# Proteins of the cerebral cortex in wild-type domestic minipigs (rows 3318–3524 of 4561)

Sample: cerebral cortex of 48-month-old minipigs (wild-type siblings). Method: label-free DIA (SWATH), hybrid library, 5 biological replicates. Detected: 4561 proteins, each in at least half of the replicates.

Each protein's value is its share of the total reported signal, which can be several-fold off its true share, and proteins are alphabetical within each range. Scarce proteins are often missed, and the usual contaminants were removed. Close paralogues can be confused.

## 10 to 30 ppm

| Symbol | Protein name |
| --- | --- |
| A0A287ACN0 | Tankyrase 1-binding protein C-terminal domain-containing protein |
| A0A287BAB3 | Ig-like domain-containing protein |
| A0A8W4FHP1 | CD99 antigen |
| AASS | Alpha-aminoadipic semialdehyde synthase, mitochondrial |
| ABRACL | Costars family protein ABRACL |
| ADGRG1 | Adhesion G-protein coupled receptor G1 |
| ADIRF | Adipogenesis regulatory factor |
| AKAP10 | A-kinase anchor protein 10, mitochondrial |
| AKT1 | RAC-alpha serine/threonine-protein kinase |
| ANKRD29 | Ankyrin repeat domain 29 |
| AP1S2 | AP complex subunit sigma |
| APBB2 | Amyloid beta protein binding family B member 2 |
| ARF3 | ARF GTPase 3 |
| ARHGEF6 | Rac/Cdc42 guanine nucleotide exchange factor 6 |
| ARL1 | ADP-ribosylation factor-like protein 1 |
| ARL2 | ADP-ribosylation factor-like protein 2 |
| ATE1 | Arginyl-tRNA--protein transferase 1 |
| ATL3 | Atlastin GTPase 3 |
| ATXN3 | ubiquitinyl hydrolase 1 |
| B4GAT1 | Beta-1,4-glucuronyltransferase 1 |
| BCKDK | Protein-serine/threonine kinase |
| BORCS6 | BLOC-1-related complex subunit 6 |
| BORCS7 | BLOC-1-related complex subunit 7 |
| C2H11orf68 | Chromosome 2 C11orf68 homolog |
| CA7 | Carbonic anhydrase |
| CAMTA2 | Sperm-associated antigen 7 |
| CCDC115 | Vacuolar ATPase assembly protein VMA22 |
| CCDC177 | Coiled-coil domain containing 177 |
| CD2AP | SH3 domain-containing kinase-binding protein 1 |
| CDC34 | E2 ubiquitin-conjugating enzyme |
| CDC42EP1 | CDC42 effector protein 1 |
| CDH6 | Cadherin-6 |
| CDIP1 | Cell death-inducing p53-target protein 1 |
| CDIPT | CDP-diacylglycerol--inositol 3-phosphatidyltransferase |
| CDK5RAP3 | CDK5 regulatory subunit associated protein 3 |
| CELF4 | CUGBP Elav-like family member 4 |
| CELF5 | CUGBP Elav-like family member 5 |
| CELSR2 | Cadherin EGF LAG seven-pass G-type receptor 2 |
| CHMP1A | Charged multivesicular body protein 1A |
| CLVS1 | Clavesin-1 |
| CMTM4 | CKLF like MARVEL transmembrane domain containing 4 |
| CMTM5 | CKLF like MARVEL transmembrane domain containing 5 |
| CNR1 | Cannabinoid receptor 1 |
| COL12A1 | Collagen alpha-1(XII) chain |
| COMMD10 | COMM domain containing 10 |
| CPEB3 | Cytoplasmic polyadenylation element binding protein 3 |
| DCAF7 | DDB1- and CUL4-associated factor 7 |
| DDX23 | Probable ATP-dependent RNA helicase DDX23 |
| DENND1A | DENN domain containing 1A |
| DERA | Deoxyribose-phosphate aldolase |
| DHODH | Dihydroorotate dehydrogenase (quinone), mitochondrial |
| DKC1 | H/ACA ribonucleoprotein complex subunit DKC1 |
| DNAJB11 | DnaJ homolog subfamily B member 11 |
| DNPH1 | 2'-deoxynucleoside 5'-phosphate N-hydrolase 1 |
| DOCK1 | Dedicator of cytokinesis 1 |
| DPM1 | Dolichol-phosphate mannosyltransferase subunit 1 |
| DTNA | Dystrobrevin |
| DUT | Deoxyuridine 5'-triphosphate nucleotidohydrolase |
| EFR3A | Protein EFR3 homolog A |
| EIF1 | Eukaryotic translation initiation factor 1 |
| EIF2B1 | Translation initiation factor eIF2B subunit alpha |
| EPDR1 | Mammalian ependymin-related protein 1 |
| EVI5L | Ecotropic viral integration site 5 like |
| EXOG | Nuclease EXOG, mitochondrial |
| EXTL2 | Exostosin-like 2 |
| F1RQP6 | Laminin G domain-containing protein |
| F1RRC2 |  |
| F8A1 | 40-kDa huntingtin-associated protein |
| FABP4 | Fatty acid-binding protein, adipocyte |
| FAM98A | Family with sequence similarity 98 member A |
| FBL | Fibrillarin |
| FBXL18 | F-box and leucine rich repeat protein 18 |
| FBXL20 | F-box and leucine rich repeat protein 20 |
| FNTB | Protein farnesyltransferase subunit beta |
| FTL | Ferritin |
| FUNDC1 | FUN14 domain containing 1 |
| GABRA3 | Gamma-aminobutyric acid type A receptor subunit alpha3 |
| GCAT | Glycine C-acetyltransferase |
| GFRA2 | GDNF family receptor alpha-2 |
| GRK3 | G protein-coupled receptor kinase |
| H2AC21 | Histone H2A |
| HECTD3 | E3 ubiquitin-protein ligase HECTD3 |
| HSD11B1 | 11-beta-hydroxysteroid dehydrogenase 1 |
| HSPA1L | Heat shock 70 kDa protein 1-like |
| IFIT5 | Interferon induced protein with tetratricopeptide repeats 5 |
| IQSEC3 | IQ motif and SEC7 domain-containing protein 3 |
| KCNA1 | Potassium voltage-gated channel subfamily A member 1 |
| KIF5A | Kinesin family member 5A |
| KIT | Mast/stem cell growth factor receptor Kit |
| KLHL22 | Kelch-like protein 22 |
| LACTB2 | Endoribonuclease LACTB2 |
| LAMP1 | Lysosome-associated membrane glycoprotein 1 |
| LIMK1 | LIM domain kinase 1 |
| LMAN1 | Lectin, mannose binding 1 |
| LNPEP | Leucyl-cystinyl aminopeptidase |
| LOC100519675 | Large ribosomal subunit protein eL33 |
| LPP | LIM domain containing preferred translocation partner in lipoma |
| LSM1 | U6 snRNA-associated Sm-like protein LSm1 |
| LSM3 | U6 snRNA-associated Sm-like protein LSm3 |
| LSM4 | U6 snRNA-associated Sm-like protein LSm4 |
| MAP2K7 | Dual specificity mitogen-activated protein kinase kinase 7 |
| MAST1 | non-specific serine/threonine protein kinase |
| MDP1 | Magnesium-dependent phosphatase 1 |
| METTL26 | Methyltransferase-like 26 |
| MICOS10 | MICOS complex subunit MIC10 |
| MLC1 | Modulator of VRAC current 1 |
| MOB1B | MOB kinase activator 1B |
| MPDZ | Multiple PDZ domain protein |
| MRPL15 | Large ribosomal subunit protein uL15m |
| MRPL19 | Large ribosomal subunit protein bL19m |
| MRPS22 | Mitochondrial ribosomal protein S22 |
| MRPS26 | Small ribosomal subunit protein mS26 |
| MTM1 | Myotubularin |
| MYL1 | Myosin light chain 1/3, skeletal muscle isoform |
| MYL9 | Myosin regulatory light polypeptide 9 |
| NAT14 | Probable N-acetyltransferase 14 |
| NCBP1 | Nuclear cap-binding protein subunit 1 |
| NDUFA1 | NADH dehydrogenase [ubiquinone] 1 alpha subcomplex subunit 1 |
| NELL2 | Protein kinase C-binding protein NELL2 |
| NEMF | Ribosome quality control complex subunit NEMF |
| NIPSNAP3A | Nipsnap homolog 3B |
| NOL4L | COMM domain containing 7 |
| NOLC1 | Nucleolar and coiled-body phosphoprotein 1 |
| NPEPL1 | Probable aminopeptidase NPEPL1 |
| NUCB2 | EF-hand domain-containing protein |
| NUP214 | Nuclear pore complex protein Nup214 |
| NUP54 | 54 kDa nucleoporin |
| NUP93 | Nuclear pore complex protein Nup93 |
| OSBP2 | Oxysterol-binding protein |
| PCDH10 | Protocadherin 10 |
| PCP4L1 | Purkinje cell protein 4 like 1 |
| PDCD4 | Programmed cell death protein 4 |
| PDCL | Phosducin-like protein |
| PELO | Protein pelota homolog |
| PI4K2A | Phosphatidylinositol 4-kinase type 2 |
| POMGNT2 | Protein O-linked-mannose beta-1,4-N-acetylglucosaminyltransferase 2 |
| PORCN | Protein-serine O-palmitoleoyltransferase porcupine |
| PPIL1 | Peptidyl-prolyl cis-trans isomerase |
| PPM1L | Protein phosphatase 1L |
| PPP2CB | Serine/threonine-protein phosphatase |
| PPP2R5B | Serine/threonine-protein phosphatase 2A 56 kDa regulatory subunit |
| PPP4C | Serine/threonine-protein phosphatase |
| PSD | Pleckstrin and Sec7 domain containing |
| PSPH | Phosphoserine phosphatase |
| PTCD3 | Small ribosomal subunit protein mS39 |
| PTPRT | protein-tyrosine-phosphatase |
| PTRH2 | Peptidyl-tRNA hydrolase 2, mitochondrial |
| PUM1 | Pumilio homolog 1 |
| RAB30 | Ras-related protein Rab-30 |
| RAB8B | small monomeric GTPase |
| RANBP6 | Ran-binding protein 6 |
| RBM25 | RNA-binding protein 25 |
| RBM3 | RNA-binding protein 3 |
| RBM8A | RNA-binding protein 8A |
| RCC1 | Regulator of chromosome condensation |
| RGS12 | Regulator of G protein signaling 12 |
| RIMBP2 | RIMS-binding protein 2 |
| RNASET2 | Ribonuclease T2 |
| RNF126 | E3 ubiquitin-protein ligase RNF126 |
| RP2 | Protein XRP2 |
| RPS6KB1 | Ribosomal protein S6 kinase |
| RWDD1 | RWD domain-containing protein 1 |
| S100A11 | Protein S100-A11 |
| S100A4 | Protein S100 |
| SAP18 | Histone deacetylase complex subunit SAP18 |
| SEC63 | Translocation protein SEC63 homolog |
| SEMA7A | Semaphorin-7A |
| SH2B1 | SH2B adapter protein 1 |
| SIPA1 | Signal-induced proliferation-associated protein 1 |
| SIPA1L1 | Signal induced proliferation associated 1 like 1 |
| SLIRP | SRA stem-loop-interacting RNA-binding protein, mitochondrial |
| SLMAP | Sarcolemmal membrane-associated protein |
| SMG1 | Serine/threonine-protein kinase SMG1 |
| SNAP23 | Synaptosomal-associated protein |
| SNRNP40 | U5 small nuclear ribonucleoprotein 40 kDa protein |
| SNRPE | Small nuclear ribonucleoprotein E |
| SNRPG | Small nuclear ribonucleoprotein G |
| SNTB1 | Beta-1-syntrophin |
| SRP14 | Signal recognition particle 14 kDa protein |
| SSR1 | Translocon-associated protein subunit alpha |
| STARD10 | START domain-containing protein 10 |
| STAU2 | Double-stranded RNA-binding protein Staufen homolog 2 |
| STK11 | Serine/threonine-protein kinase STK11 |
| STMN3 | Stathmin |
| STRN4 | Striatin-4 |
| STX4 | Syntaxin-4 |
| TBC1D17 | TBC1 domain family member 17 |
| TBCEL | Leucine-rich repeat-containing protein 51 |
| TBK1 | Serine/threonine-protein kinase TBK1 |
| TDRKH | Tudor and KH domain-containing protein |
| TERF2IP | Telomeric repeat-binding factor 2-interacting protein 1 |
| TOMM40L | Translocase of outer mitochondrial membrane 40 like |
| TP53I11 | Tumor protein p53-inducible protein 11 |
| TPM2 | Tropomyosin 2 |
| TRAPPC2L | Trafficking protein particle complex subunit 2-like protein |
| UBE2R2 | E2 ubiquitin-conjugating enzyme |
| UBL7 | Ubiquitin-like protein 7 |
| UTRN | Utrophin |
| VWF | von Willebrand factor |
| ZPR1 | Zinc finger protein ZPR1 |
| ZW10 | Centromere/kinetochore protein zw10 homolog |

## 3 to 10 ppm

| Gene | Protein name |
| --- | --- |
| CA5B | Carbonic anhydrase |
| CLIP3 | CAP-Gly domain-containing linker protein 3 |
| COPS7B | COP9 signalosome subunit 7B |
| ITGB8 | Integrin beta |
| SELENOW | Selenoprotein W |
| SLC25A24 | Mitochondrial adenyl nucleotide antiporter SLC25A24 |